== ADP,ATP carrier protein 2 (PET9) in Saccharomyces cerevisiae [P18239] ==

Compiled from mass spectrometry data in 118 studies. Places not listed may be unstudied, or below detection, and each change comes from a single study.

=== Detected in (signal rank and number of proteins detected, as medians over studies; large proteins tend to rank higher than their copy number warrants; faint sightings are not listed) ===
meiotic cells: no. 25 of 2600 (1 study)
colonies: no. 74 of 2500 (1 study)
cultured cells: no. 170 of 2800 (91 studies, middle half 92 to 240)
yeast bread (Triticum aestivum with Saccharomyces cerevisiae): no. 170 of 1400 (1 study)

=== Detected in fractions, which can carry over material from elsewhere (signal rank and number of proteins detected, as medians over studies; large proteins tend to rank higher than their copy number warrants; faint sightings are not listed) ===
cultured cells, 3,000 g pellet: no. 10 of 3900 (1 study)
cultured cells, mitochondria: no. 9 of 2600 (7 studies, 2 to 14)
cultured cells, vacuolar membrane: no. 12 of 2600 (1 study)
cultured cells, 1,000 g pellet: no. 17 of 3900 (1 study)
cultured cells, carbonate-washed membranes: no. 47 of 2900 (1 study)
cultured cells, 6,000 g pellet: no. 76 of 4000 (1 study)
cultured cells, insoluble fraction: no. 68 of 3000 (2 studies, 50 to 86)
cultured cells, vacuoles: no. 92 of 1600 (4 studies, 73 to 130)
cultured cells, ER membranes, Elo3 immunoisolation: no. 150 of 2100 (1 study)
cultured cells, crude membranes: no. 200 of 3500 (1 study)
cultured cells, nucleus: no. 220 of 3400 (2 studies, 46 to 390)
cultured cells, ribosomes: no. 170 of 1900 (1 study)
cultured cells, ER membranes, Rtn1 immunoisolation: no. 160 of 1600 (1 study)
cultured cells, soluble fraction: no. 160 of 1500 (2 studies, 140 to 180)
cultured cells, pellet fraction (high molecular weight complexes): no. 150 of 830 (1 study)
cultured cells, chromatin: no. 390 of 4300 (2 studies, 290 to 480)

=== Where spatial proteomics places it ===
mitochondrion: yeast cells

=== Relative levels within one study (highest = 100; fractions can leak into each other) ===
fractions of cultured cells: ER membranes, Rtn1 immunoisolation 100, carbonate-washed membranes 92, crude membranes 39, whole 27
fractions of cultured cells: 100 kDa filter retentate 100, 50 kDa filter retentate 20, 30 kDa filter retentate 18
fractions of cultured cells: 3,000 g pellet 100, 1,000 g pellet 82, 6,000 g pellet 29, 12,000 g pellet 1, down to 24,000 g pellet 1

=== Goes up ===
42 °C for 60 min vs 25 °C, wild type — Saccharomyces cerevisiae cells — 1.9× (n=3)
spe1 deletion vs wild type, both under 6 h nitrogen starvation — Saccharomyces cerevisiae BY4741 yeast cells — 1.5× (n=4)
shaking vs static culture — Saccharomyces cerevisiae yeast cells grown in YPD medium — 6× (n=3)
41°C for 4 h vs 25°C, in wild-type — Saccharomyces cerevisiae BY4741 cells grown in YPD — 1.9× (n=3)
2 h glycerol at 37°C vs glucose, wild type — Saccharomyces cerevisiae BY4741 cells — 1.5× (n=4)
ethanol vs glucose as carbon source, wild type — Saccharomyces cerevisiae cells — 7.8× (n=4)
oleate vs glucose as carbon source — whole cells of Saccharomyces cerevisiae strain BY4741 — 3.1× (n=4)

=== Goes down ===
nitrogen limitation (C/N 50) vs carbon limitation — Saccharomyces cerevisiae chemostat cultures at dilution rate 0.2 per hour — 1.3× (n=2)
replicatively aged vs young cells, both in normal 2% dextrose — whole-cell extracts of Saccharomyces cerevisiae cells sorted by replicative age — 3.7× (n=3)
37 °C for 60 min vs 25 °C, Hsf1-depleted Msn2/4-deleted cells — Saccharomyces cerevisiae cells — 1.6× (n=3)
0.45 mM H2O2 (15 min) vs untreated, monosome fraction — sucrose gradient fractions of formaldehyde-crosslinked cytoplasmic extracts from Saccharomyces cerevisiae BY4741 cells — 3.2× (n=4)
2 h recovery vs YPE growth, wild type — Saccharomyces cerevisiae cells — 1.7× (n=3)
10 h vs 0 h in sporulation medium — diploid SK1 budding yeast cells — 1.6× (n=3)
PMR1 deletion vs wild type — Saccharomyces cerevisiae cells grown on synthetic minimal glucose medium for 24 h — 1.4× (n=3)
desiccated and rehydrated soluble fraction vs total lysate — clarified lysate of Saccharomyces cerevisiae BY4742 cells from log-phase culture — 9.7× (n=3)
8 mM DTT (2 h) vs untreated — whole-cell homogenate of Saccharomyces cerevisiae (strain SSY122) cells grown in SCD medium — 1.5× (n=3)
prior heat shock vs no heat shock, 1 h glucose starvation — haploid Saccharomyces cerevisiae cells grown in SCD medium — 1.6× (n=4)
prior heat shock vs no heat shock, 1 h glucose starvation with antimycin A — haploid Saccharomyces cerevisiae cells grown in SCD medium — 1.5× (n=4)

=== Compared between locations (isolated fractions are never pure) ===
Elo3-isolated ER membranes vs whole cell lysate — Saccharomyces cerevisiae cells expressing Elo3 bait grown in SCD complete medium — 11× higher (n=3)
Rtn1-isolated ER membranes vs whole cell lysate — Saccharomyces cerevisiae cells expressing Rtn1 bait grown in SCD complete medium — 10× higher (n=3)

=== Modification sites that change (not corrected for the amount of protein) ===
S162 phosphorylation (P18239): nitrogen starvation vs exponential growth, wild type — Saccharomyces cerevisiae wild-type cells grown in synthetic dextrose complete medium — 2.6× lower (n=6)
S3 phosphorylation (P18239): rapamycin for 1 h vs untreated, in npr1 deletion cells — Saccharomyces cerevisiae cells grown in synthetic dextrose complete medium — 2.1× lower (n=3)